## Proteome of cerebral arteries from 30-week-old normotensive Wistar Kyoto rats [1-359 of 5745]

Cerebral arteries were dissected from adult Wistar Kyoto rats at 30 weeks of age and homogenized whole. The Wistar Kyoto strain is the usual normotensive reference for the spontaneously hypertensive rat, which was derived from it. The arterial wall is dominated by contractile smooth muscle cells, with endothelium on the inside and adventitial connective tissue and perivascular nerves outside.

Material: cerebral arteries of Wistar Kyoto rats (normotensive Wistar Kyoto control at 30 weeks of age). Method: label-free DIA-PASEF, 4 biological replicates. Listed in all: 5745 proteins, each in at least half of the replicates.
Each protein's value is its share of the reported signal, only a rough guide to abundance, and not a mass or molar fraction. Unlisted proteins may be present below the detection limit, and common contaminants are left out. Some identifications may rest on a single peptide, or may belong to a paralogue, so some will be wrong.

1. Tagln, Transgelin [P31232]  17000 ppm
2. Vim, Vimentin [P31000]  12000 ppm
3. Ppia, Peptidyl-prolyl cis-trans isomerase A [P10111]  11000 ppm
4. Tpm1, Tropomyosin alpha-1 chain [P04692]  10000 ppm
5. Csrp1, Cysteine and glycine-rich protein 1 [P47875]  9600 ppm
6. Crip1, Cysteine-rich protein 1 [P63255]  9600 ppm
7. Atp5f1b, ATP synthase F(1) complex catalytic subunit beta, mitochondrial [P10719]  9400 ppm
8. Flna  7800 ppm
9. Actn4, Alpha-actinin-4 [Q9QXQ0]  7500 ppm
10. Atp5f1a, ATP synthase F(1) complex subunit alpha, mitochondrial [P15999]  7400 ppm
11. Ckb, Creatine kinase B-type [P07335]  7000 ppm
12. Anxa5, Annexin A5 [P14668]  6300 ppm
13. Actn1, Alpha-actinin-1 [Q9Z1P2]  6000 ppm
14. Lgals1, Galectin-1 [P11762]  4900 ppm
15. Myl9, Myosin regulatory light polypeptide 9 [Q64122]  4600 ppm
16. Myh11, Myosin-11 [Q63862]  4500 ppm
17. Cdc42, Cell division control protein 42 homolog [Q8CFN2]  4300 ppm
18. Sorbs2, Sorbin and SH3 domain-containing protein 2 [O35413]  4200 ppm
19. Cox4i1, Cytochrome c oxidase subunit 4 isoform 1, mitochondrial [P10888]  4100 ppm
20. Pdia3, Protein disulfide-isomerase A3 [P11598]  4100 ppm
21. Slc25a4, ADP/ATP translocase 1 [Q05962]  3900 ppm
22. Ahnak  3700 ppm
23. Sod1, Superoxide dismutase [Cu-Zn] [P07632]  3500 ppm
24. Mylk  3500 ppm
25. Sod2, Superoxide dismutase [Mn], mitochondrial [P07895]  3500 ppm
26. Des, Desmin [P48675]  3400 ppm
27. Tagln2, Transgelin-2 [Q5XFX0]  3300 ppm
28. Aldoa, Fructose-bisphosphate aldolase A [P05065]  3300 ppm
29. Idh2, Isocitrate dehydrogenase [NADP], mitochondrial [P56574]  3200 ppm
30. Cavin1, Caveolae-associated protein 1 [P85125]  3200 ppm
31. Pfn1, Profilin-1 [P62963]  3100 ppm
32. Mpz, Myelin protein P0 [P06907]  3000 ppm
33. Cnn1, Calponin-1 [Q08290]  3000 ppm
34. Ywhaz, 14-3-3 protein zeta/delta [P63102]  3000 ppm
35. Lmna, Prelamin-A/C [P48679]  3000 ppm
36. Mfge8, Lactadherin [P70490]  2800 ppm
37. Fmod, Fibromodulin [P50609]  2700 ppm
38. Gsn, Gelsolin [Q68FP1]  2700 ppm
39. Aco2, Aconitate hydratase, mitochondrial [Q9ER34]  2600 ppm
40. Mdh1, Malate dehydrogenase, cytoplasmic [O88989]  2500 ppm
41. Anxa2, Annexin A2 [Q07936]  2500 ppm
42. Itgb1, Integrin beta-1 [P49134]  2500 ppm
43. Coch  2400 ppm
44. Anxa6, Annexin A6 [P48037]  2400 ppm
45. Atp1a2, Sodium/potassium-transporting ATPase subunit alpha-2 [P06686]  2200 ppm
46. P4hb, Protein disulfide-isomerase [P04785]  2200 ppm
47. Vcl, Vinculin [P85972]  2100 ppm
48. Tpm2, Tropomyosin beta chain [P58775]  2100 ppm
49. Etfb, Electron transfer flavoprotein subunit beta [Q68FU3]  2100 ppm
50. Wdr1, WD repeat-containing protein 1 [Q5RKI0]  2100 ppm
51. Ehd2, EH domain-containing protein 2 [Q4V8H8]  2100 ppm
52. Glud1, Glutamate dehydrogenase 1, mitochondrial [P10860]  2000 ppm
53. Mdh2, Malate dehydrogenase, mitochondrial [P04636]  2000 ppm
54. Hbb, Hemoglobin subunit beta-1 [P02091]  1900 ppm
55. Fhl1, Four and a half LIM domains protein 1 [Q9WUH4]  1800 ppm
56. Gpx1, Glutathione peroxidase 1 [P04041]  1800 ppm
57. Cs, Citrate synthase, mitochondrial [Q8VHF5]  1800 ppm
58. Nnt  1800 ppm
59. Canx, Calnexin [P35565]  1800 ppm
60. Pygb, Glycogen phosphorylase, brain form [P53534]  1800 ppm
61. Ppp1r14a, Protein phosphatase 1 regulatory subunit 14A [Q99MC0]  1800 ppm
62. Pdlim7, PDZ and LIM domain protein 7 [Q9Z1Z9]  1800 ppm
63. Cd81, CD81 antigen [Q62745]  1700 ppm
64. Oat, Ornithine aminotransferase, mitochondrial [P04182]  1700 ppm
65. Cd9, CD9 antigen [P40241]  1700 ppm
66. Hsp90ab1, Heat shock protein HSP 90-beta [P34058]  1700 ppm
67. Cox7a2, Cytochrome c oxidase subunit 7A2, mitochondrial [P35171]  1700 ppm
68. Eci1, Enoyl-CoA delta isomerase 1, mitochondrial [P23965]  1700 ppm
69. Dpysl3, Dihydropyrimidinase-related protein 3 [Q62952]  1700 ppm
70. Arl6ip5, PRA1 family protein 3 [Q9ES40]  1700 ppm
71. Synpo2, Synaptopodin-2 [D4A702]  1600 ppm
72. Calu, Calumenin [O35783]  1600 ppm
73. Dync1h1, Cytoplasmic dynein 1 heavy chain 1 [P38650]  1600 ppm
74. Ppib, Peptidyl-prolyl cis-trans isomerase B [P24368]  1600 ppm
75. Hsp90b1, Endoplasmin [Q66HD0]  1600 ppm
76. Palld, Palladin [P0C5E3]  1600 ppm
77. Sptan1, Spectrin alpha chain, non-erythrocytic 1 [P16086]  1600 ppm
78. Acadl, Long-chain specific acyl-CoA dehydrogenase, mitochondrial [P15650]  1600 ppm
79. Cyc1  1600 ppm
80. S100a10, Protein S100-A10 [P05943]  1600 ppm
81. Gng12  1500 ppm
82. Cisd1, CDGSH iron-sulfur domain-containing protein 1 [B0K020]  1500 ppm
83. Sgcd  1500 ppm
84. Pgm5, Phosphoglucomutase-like protein 5 [D3ZVR9]  1500 ppm
85. Vdac1, Non-selective voltage-gated ion channel VDAC1 [Q9Z2L0]  1500 ppm
86. Gpi, Glucose-6-phosphate isomerase [Q6P6V0]  1400 ppm
87. Ndufa2  1400 ppm
88. Bgn, Biglycan [P47853]  1400 ppm
89. Tln1  1400 ppm
90. Cyb5a, Cytochrome b5 [P00173]  1400 ppm
91. Crip2, Cysteine-rich protein 2 [P36201]  1400 ppm
92. Vapa, Vesicle-associated membrane protein-associated protein A [Q9Z270]  1300 ppm
93. Igfbp7  1300 ppm
94. Arhgdia, Rho GDP-dissociation inhibitor 1 [Q5XI73]  1300 ppm
95. Hspa5, Endoplasmic reticulum chaperone BiP [P06761]  1300 ppm
96. Cald1, Non-muscle caldesmon [Q62736]  1300 ppm
97. Pgrmc1, Membrane-associated progesterone receptor component 1 [P70580]  1300 ppm
98. Actr2, Actin-related protein 2 [Q5M7U6]  1300 ppm
99. Mbp, Myelin basic protein [P02688]  1300 ppm
100. Ilk, Scaffold protein ILK [Q99J82]  1300 ppm
101. Anxa4, Annexin A4 [P55260]  1300 ppm
102. Cfl1, Cofilin-1 [P45592]  1300 ppm
103. Ywhae, 14-3-3 protein epsilon [P62260]  1300 ppm
104. Dpysl2, Dihydropyrimidinase-related protein 2 [P47942]  1300 ppm
105. Pdlim3, PDZ and LIM domain protein 3 [Q66HS7]  1300 ppm
106. Eef1g, Elongation factor 1-gamma [Q68FR6]  1200 ppm
107. Cavin3, Caveolae-associated protein 3 [Q9Z1H9]  1200 ppm
108. Fermt2  1200 ppm
109. Aldh6a1, Methylmalonate-semialdehyde/malonate-semialdehyde dehydrogenase [acylating], mitochondrial [Q02253]  1200 ppm
110. Atp5mf, ATP synthase F(0) complex subunit f, mitochondrial [D3ZAF6]  1200 ppm
111. Pdlim1, PDZ and LIM domain protein 1 [P52944]  1200 ppm
112. Aprt, Adenine phosphoribosyltransferase [P36972]  1200 ppm
113. Tecr, Very-long-chain enoyl-CoA reductase [Q64232]  1200 ppm
114. Tmed9, Transmembrane emp24 domain-containing protein 9 [Q5I0E7]  1200 ppm
115. Ctsd, Cathepsin D [P24268]  1200 ppm
116. Ppp2r1a  1100 ppm
117. Rac1, Ras-related C3 botulinum toxin substrate 1 [Q6RUV5]  1100 ppm
118. Suclg1, Succinate--CoA ligase [ADP/GDP-forming] subunit alpha, mitochondrial [P13086]  1100 ppm
119. Ndufc2  1100 ppm
120. Nme2, Nucleoside diphosphate kinase B [P19804]  1100 ppm
121. Hspb1, Heat shock protein beta-1 [P42930]  1100 ppm
122. Fblim1  1100 ppm
123. Ndufv1  1100 ppm
124. Prelp, Prolargin [Q9EQP5]  1100 ppm
125. Rap1a, Ras-related protein Rap-1A [P62836]  1100 ppm
126. Anxa1, Annexin A1 [P07150]  1100 ppm
127. Ehd1, EH domain-containing protein 1 [Q641Z6]  1100 ppm
128. Sec11a, Signal peptidase complex catalytic subunit SEC11A [P42667]  1100 ppm
129. Cox5b, Cytochrome c oxidase subunit 5B, mitochondrial [P12075]  1100 ppm
130. Cltc, Clathrin heavy chain 1 [P11442]  1000 ppm
131. ENSRNOG00000062500  1000 ppm
132. Pdlim5, PDZ and LIM domain protein 5 [Q62920]  1000 ppm
133. Cox6a1, Cytochrome c oxidase subunit 6A1, mitochondrial [P10818]  1000 ppm
134. Tcp1, T-complex protein 1 subunit alpha [P28480]  1000 ppm
135. Prdx3, Thioredoxin-dependent peroxide reductase, mitochondrial [Q9Z0V6]  1000 ppm
136. Cyb5r3, NADH-cytochrome b5 reductase 3 [P20070]  1000 ppm
137. Zyx  1000 ppm
138. Cryab, Alpha-crystallin B chain [P23928]  1000 ppm
139. Ndufa4  990 ppm
140. Pcca, Propionyl-CoA carboxylase alpha chain, mitochondrial [P14882]  990 ppm
141. Mcam, Cell surface glycoprotein MUC18 [Q9EPF2]  990 ppm
142. Dstn, Destrin [Q7M0E3]  980 ppm
143. Tkt, Transketolase [P50137]  980 ppm
144. Maob, Amine oxidase [flavin-containing] B [P19643]  970 ppm
145. Idh3a, Isocitrate dehydrogenase [NAD] subunit alpha, mitochondrial [Q99NA5]  950 ppm
146. Pgk1, Phosphoglycerate kinase 1 [P16617]  950 ppm
147. Hadh, Hydroxyacyl-coenzyme A dehydrogenase, mitochondrial [Q9WVK7]  950 ppm
148. Tpm4, Tropomyosin alpha-4 chain [P09495]  950 ppm
149. Cox6c2, Cytochrome c oxidase subunit 6C-2 [P11951]  950 ppm
150. Hspa9, Stress-70 protein, mitochondrial [P48721]  950 ppm
151. Atp1b2, Sodium/potassium-transporting ATPase subunit beta-2 [P13638]  950 ppm
152. Maco1, Macoilin [Q4V7D3]  940 ppm
153. Col18a1  940 ppm
154. Gdi1, Rab GDP dissociation inhibitor alpha [P50398]  940 ppm
155. H4c16  940 ppm
156. Oxct1, Succinyl-CoA:3-ketoacid coenzyme A transferase 1, mitochondrial [B2GV06]  940 ppm
157. Echs1, Enoyl-CoA hydratase, mitochondrial [P14604]  940 ppm
158. Gstp1, Glutathione S-transferase P [P04906]  930 ppm
159. Hnrnpu, Heterogeneous nuclear ribonucleoprotein U [Q6IMY8]  930 ppm
160. Slc3a2, Amino acid transporter heavy chain SLC3A2 [Q794F9]  930 ppm
161. Acbd3, Golgi resident protein GCP60 [Q7TNY6]  930 ppm
162. Calr, Calreticulin [P18418]  920 ppm
163. Ndufs3  910 ppm
164. Msn, Moesin [O35763]  910 ppm
165. Mpst, 3-mercaptopyruvate sulfurtransferase [P97532]  900 ppm
166. Gatd3a  900 ppm
167. Pgam1, Phosphoglycerate mutase 1 [P25113]  900 ppm
168. Ndufs1, NADH-ubiquinone oxidoreductase 75 kDa subunit, mitochondrial [Q66HF1]  890 ppm
169. Maoa, Amine oxidase [flavin-containing] A [P21396]  890 ppm
170. Iqgap1  890 ppm
171. Ctsb, Cathepsin B [P00787]  880 ppm
172. Csrp2, Cysteine and glycine-rich protein 2 [Q62908]  880 ppm
173. Rpl3, Large ribosomal subunit protein uL3 [P21531]  880 ppm
174. Rsu1  880 ppm
175. Tp53i11, Tumor protein p53-inducible protein 11 [B3DMA0]  870 ppm
176. Ldhb, L-lactate dehydrogenase B chain [P42123]  870 ppm
177. Arpc3  870 ppm
178. Entpd1, Ectonucleoside triphosphate diphosphohydrolase 1 [P97687]  870 ppm
179. Aspn  870 ppm
180. S100a4, Protein S100-A4 [P05942]  870 ppm
181. Uqcrc1, Cytochrome b-c1 complex subunit 1, mitochondrial [Q68FY0]  870 ppm
182. Hsp90aa1, Heat shock protein HSP 90-alpha [P82995]  860 ppm
183. Esyt1, Extended synaptotagmin-1 [Q9Z1X1]  860 ppm
184. Atp1b3, Sodium/potassium-transporting ATPase subunit beta-3 [Q63377]  860 ppm
185. Pccb, Propionyl-CoA carboxylase beta chain, mitochondrial [P07633]  860 ppm
186. Ptgis, Prostacyclin synthase [Q62969]  860 ppm
187. Spcs2  850 ppm
188. Glul, Glutamine synthetase [P09606]  850 ppm
189. Tgfb1i1, Transforming growth factor beta-1-induced transcript 1 protein [Q99PD6]  850 ppm
190. Gfap, Glial fibrillary acidic protein [P47819]  840 ppm
191. Psph, Phosphoserine phosphatase [Q5M819]  840 ppm
192. Pkm, Pyruvate kinase PKM [P11980]  840 ppm
193. Dag1  830 ppm
194. Cd48, CD48 antigen [P10252]  830 ppm
195. Mtco2  810 ppm
196. Atp1b1, Sodium/potassium-transporting ATPase subunit beta-1 [P07340]  810 ppm
197. Hnrnpa2b1, Heterogeneous nuclear ribonucleoproteins A2/B1 [A7VJC2]  800 ppm
198. Abat, 4-aminobutyrate aminotransferase, mitochondrial [P50554]  800 ppm
199. Prkar1a, cAMP-dependent protein kinase type I-alpha regulatory subunit [P09456]  800 ppm
200. Rnh1, Ribonuclease inhibitor [P29315]  790 ppm
201. Ssr4, Translocon-associated protein subunit delta [Q07984]  790 ppm
202. Uqcrc2, Cytochrome b-c1 complex subunit 2, mitochondrial [P32551]  790 ppm
203. Atp2a2, Sarcoplasmic/endoplasmic reticulum calcium ATPase 2 [P11507]  790 ppm
204. Sgcb  790 ppm
205. Bcam, Basal cell adhesion molecule [Q9ESS6]  780 ppm
206. Susd2  780 ppm
207. Aldh9a1, 4-trimethylaminobutyraldehyde dehydrogenase [Q9JLJ3]  780 ppm
208. S100a6, Protein S100-A6 [P05964]  780 ppm
209. Itga7, Integrin alpha-7 [Q63258]  780 ppm
210. Tpi1, Triosephosphate isomerase [P48500]  770 ppm
211. Tmx3  770 ppm
212. Slc25a11, Mitochondrial 2-oxoglutarate/malate carrier protein [P97700]  770 ppm
213. Uqcrh, Cytochrome b-c1 complex subunit 6, mitochondrial [Q5M9I5]  770 ppm
214. Prdx5, Peroxiredoxin-5, mitochondrial [Q9R063]  770 ppm
215. Gcn1  770 ppm
216. Coro1c  760 ppm
217. Vdac2, Non-selective voltage-gated ion channel VDAC2 [P81155]  760 ppm
218. Plec, Plectin [P30427]  760 ppm
219. Ephx1, Epoxide hydrolase 1 [P07687]  760 ppm
220. Cpq, Carboxypeptidase Q [Q6IRK9]  760 ppm
221. Actr3, Actin-related protein 3 [Q4V7C7]  760 ppm
222. Ndufa6  760 ppm
223. Psme1, Proteasome activator complex subunit 1 [Q63797]  750 ppm
224. Flnb  750 ppm
225. Prkcsh  750 ppm
226. Atp4a, Potassium-transporting ATPase alpha chain 1 [P09626]  740 ppm
227. Slc25a1, Tricarboxylate transport protein, mitochondrial [P32089]  740 ppm
228. Clic4, Chloride intracellular channel protein 4 [Q9Z0W7]  740 ppm
229. Cdh13  740 ppm
230. Rps5, Small ribosomal subunit protein uS7 [P24050]  740 ppm
231. Nherf2, Na(+)/H(+) exchange regulatory cofactor NHE-RF2 [Q920G2]  730 ppm
232. Rtn3, Reticulon-3 [Q6RJR6]  720 ppm
233. Septin7, Septin-7 [Q9WVC0]  720 ppm
234. Ak4, Adenylate kinase 4, mitochondrial [Q9WUS0]  720 ppm
235. Eno2, Gamma-enolase [P07323]  720 ppm
236. Cnp, 2',3'-cyclic-nucleotide 3'-phosphodiesterase [P13233]  720 ppm
237. Eef2, Elongation factor 2 [P05197]  720 ppm
238. Lasp1, LIM and SH3 domain protein 1 [Q99MZ8]  720 ppm
239. Nid1, Nidogen-1 [P08460]  720 ppm
240. Pck2  720 ppm
241. Alb, Albumin [P02770]  710 ppm
242. Ogdh, 2-oxoglutarate dehydrogenase complex component E1 [Q5XI78]  710 ppm
243. Pdcd6, Programmed cell death protein 6 [G3V7W1]  710 ppm
244. Mesd, LRP chaperone MESD [Q5U2R7]  710 ppm
245. Atp1a1, Sodium/potassium-transporting ATPase subunit alpha-1 [P06685]  710 ppm
246. Rbm3, RNA-binding protein 3 [Q925G0]  710 ppm
247. Selenbp1, Methanethiol oxidase [Q8VIF7]  710 ppm
248. Sdha, Succinate dehydrogenase [ubiquinone] flavoprotein subunit, mitochondrial [Q920L2]  710 ppm
249. Acsf2, Medium-chain acyl-CoA ligase ACSF2, mitochondrial [Q499N5]  710 ppm
250. Pacsin2, Protein kinase C and casein kinase substrate in neurons 2 protein [Q9QY17]  700 ppm
251. Uqcrfs1, Cytochrome b-c1 complex subunit Rieske, mitochondrial [P20788]  700 ppm
252. Itga1, Integrin alpha-1 [P18614]  700 ppm
253. Rap1b, Ras-related protein Rap-1b [Q62636]  700 ppm
254. Ncam1, Neural cell adhesion molecule 1 [P13596]  700 ppm
255. Phb2, Prohibitin-2 [Q5XIH7]  700 ppm
256. Lrrc59, Leucine-rich repeat-containing protein 59 [Q5RJR8]  700 ppm
257. Tubb5, Tubulin beta-5 chain [P69897]  700 ppm
258. Trap1, Heat shock protein 75 kDa, mitochondrial [Q5XHZ0]  690 ppm
259. Prkg1  690 ppm
260. Uqcrq, Cytochrome b-c1 complex subunit 8 [Q7TQ16]  690 ppm
261. Hsd17b10, 3-hydroxyacyl-CoA dehydrogenase type-2 [O70351]  690 ppm
262. Lamb2, Laminin subunit beta-2 [P15800]  680 ppm
263. Cp, Ceruloplasmin [P13635]  680 ppm
264. Sparc, SPARC [P16975]  680 ppm
265. Lims1  680 ppm
266. Rpn1, Dolichyl-diphosphooligosaccharide--protein glycosyltransferase subunit 1 [P07153]  680 ppm
267. Lmnb1, Lamin-B1 [P70615]  670 ppm
268. Mt-atp8, ATP synthase F(0) complex subunit 8 [P11608]  670 ppm
269. Grk2, Beta-adrenergic receptor kinase 1 [P26817]  670 ppm
270. Idh3g, Isocitrate dehydrogenase [NAD] subunit gamma 1, mitochondrial [P41565]  670 ppm
271. Ndufb3  670 ppm
272. Atp5po, ATP synthase peripheral stalk subunit OSCP, mitochondrial [Q06647]  670 ppm
273. Gas7, Growth arrest-specific protein 7 [O55148]  670 ppm
274. Tpm3, Tropomyosin alpha-3 chain [Q63610]  670 ppm
275. Acaa2, 3-ketoacyl-CoA thiolase, mitochondrial [P13437]  660 ppm
276. Park7, Parkinson disease protein 7 homolog [O88767]  660 ppm
277. Slmap, Sarcolemmal membrane-associated protein [P0C219]  660 ppm
278. Sdhb, Succinate dehydrogenase [ubiquinone] iron-sulfur subunit, mitochondrial [P21913]  660 ppm
279. Atp5pb, ATP synthase peripheral stalk subunit b, mitochondrial [P19511]  660 ppm
280. RT1-A1  660 ppm
281. Lpp, Lipoma-preferred partner homolog [Q5XI07]  660 ppm
282. Adgrf5, Adhesion G protein-coupled receptor F5 [Q9WVT0]  650 ppm
283. Dcn, Decorin [Q01129]  650 ppm
284. Bcat2, Branched-chain-amino-acid aminotransferase, mitochondrial [O35854]  650 ppm
285. Tmed10, Transmembrane emp24 domain-containing protein 10 [Q63584]  650 ppm
286. Ptges3, Prostaglandin E synthase 3 [P83868]  640 ppm
287. Ehd4  640 ppm
288. Cnn3, Calponin-3 [P37397]  640 ppm
289. Pdhb, Pyruvate dehydrogenase E1 component subunit beta, mitochondrial [P49432]  640 ppm
290. Got2, Aspartate aminotransferase, mitochondrial [P00507]  640 ppm
291. Rab7a, Ras-related protein Rab-7a [P09527]  640 ppm
292. Hnrnpm, Heterogeneous nuclear ribonucleoprotein M [Q62826]  630 ppm
293. Smtn  630 ppm
294. Pin4  630 ppm
295. Arpc4  630 ppm
296. Tns1  630 ppm
297. Rps28, Small ribosomal subunit protein eS28 [P62859]  630 ppm
298. Acat1, Acetyl-CoA acetyltransferase, mitochondrial [P17764]  630 ppm
299. Ldb3  630 ppm
300. Anxa3, Annexin A3 [P14669]  630 ppm
301. Ptbp1, Polypyrimidine tract-binding protein 1 [Q00438]  620 ppm
302. Serpinh1, Serpin H1 [P29457]  620 ppm
303. Atl3, Atlastin-3 [Q0ZHH6]  620 ppm
304. Aldh7a1, Alpha-aminoadipic semialdehyde dehydrogenase [Q64057]  620 ppm
305. Ndufs2, NADH dehydrogenase [ubiquinone] iron-sulfur protein 2, mitochondrial [Q641Y2]  610 ppm
306. Fbln5, Fibulin-5 [Q9WVH8]  610 ppm
307. Mapre2, Microtubule-associated protein RP/EB family member 2 [Q3B8Q0]  610 ppm
308. Ddost, Dolichyl-diphosphooligosaccharide--protein glycosyltransferase 48 kDa subunit [Q641Y0]  610 ppm
309. Psme2, Proteasome activator complex subunit 2 [Q63798]  610 ppm
310. Vapb, Vesicle-associated membrane protein-associated protein B [Q9Z269]  610 ppm
311. Sfxn3, Sideroflexin-3 [Q9JHY2]  610 ppm
312. Hspg2  600 ppm
313. Rhoa, Transforming protein RhoA [P61589]  600 ppm
314. Uggt1, UDP-glucose:glycoprotein glucosyltransferase 1 [Q9JLA3]  600 ppm
315. Pdia4, Protein disulfide-isomerase A4 [P38659]  600 ppm
316. Anxa7  600 ppm
317. Inf2  590 ppm
318. Stip1, Stress-induced-phosphoprotein 1 [O35814]  590 ppm
319. Arpc2, Actin-related protein 2/3 complex subunit 2 [P85970]  590 ppm
320. Ppp1r12c  580 ppm
321. Psma6, Proteasome subunit alpha type-6 [P60901]  580 ppm
322. Vcp, Transitional endoplasmic reticulum ATPase [P46462]  580 ppm
323. Rab2a, Ras-related protein Rab-2A [P05712]  580 ppm
324. Prdx4, Peroxiredoxin-4 [Q9Z0V5]  580 ppm
325. Gnai2, Guanine nucleotide-binding protein G(i) subunit alpha-2 [P04897]  580 ppm
326. Lmod1, Leiomodin-1 [A0A0G2K0D3]  570 ppm
327. Aldh3a2, Aldehyde dehydrogenase family 3 member A2 [P30839]  570 ppm
328. Lrp1, Prolow-density lipoprotein receptor-related protein 1 [G3V928]  570 ppm
329. Sptbn1  570 ppm
330. Itga5  570 ppm
331. Sncg, Gamma-synuclein [Q63544]  570 ppm
332. Cap1, Adenylyl cyclase-associated protein 1 [Q08163]  570 ppm
333. Dhtkd1, 2-oxoadipate dehydrogenase complex component E1 [Q4KLP0]  570 ppm
334. Cspg4, Chondroitin sulfate proteoglycan 4 [Q00657]  560 ppm
335. Eif4a1  560 ppm
336. Lap3, Cytosol aminopeptidase [Q68FS4]  560 ppm
337. Pdia6, Protein disulfide-isomerase A6 [Q63081]  560 ppm
338. Rtn4, Reticulon-4 [Q9JK11]  560 ppm
339. Kank2, KN motif and ankyrin repeat domain-containing protein 2 [D3ZD05]  560 ppm
340. Psma1, Proteasome subunit alpha type-1 [P18420]  560 ppm
341. Synm  560 ppm
342. Gnas  560 ppm
343. Tmed7, Transmembrane emp24 domain-containing protein 7 [D3ZTX0]  560 ppm
344. Rras, Ras-related protein R-Ras [D3Z8L7]  560 ppm
345. Hdlbp, Vigilin [Q9Z1A6]  560 ppm
346. Tufm, Elongation factor Tu, mitochondrial [P85834]  550 ppm
347. Idh1, Isocitrate dehydrogenase [NADP] cytoplasmic [P41562]  550 ppm
348. Cct5, T-complex protein 1 subunit epsilon [Q68FQ0]  550 ppm
349. Nedd4, E3 ubiquitin-protein ligase NEDD4 [Q62940]  550 ppm
350. Immt, MICOS complex subunit Mic60 [Q3KR86]  550 ppm
351. Cct8  550 ppm
352. Agpat5  540 ppm
353. Ndufb10  540 ppm
354. Hk1, Hexokinase-1 [P05708]  540 ppm
355. Cox4i2, Cytochrome c oxidase subunit 4 isoform 2, mitochondrial [Q91Y94]  540 ppm
356. Ganab  540 ppm
357. Bcap31  540 ppm
358. G6pdx, Glucose-6-phosphate 1-dehydrogenase [P05370]  540 ppm
359. Atp5pf, ATP synthase peripheral stalk subunit F6, mitochondrial [P21571]  540 ppm

Contractile smooth muscle proteins such as transgelin, tropomyosin, calponin-1, smooth muscle myosin heavy chain and its regulatory light chain rank near the top, as expected for an artery wall. Myelin protein P0 is fairly abundant, most likely from the myelinated perivascular nerves that travel with these vessels.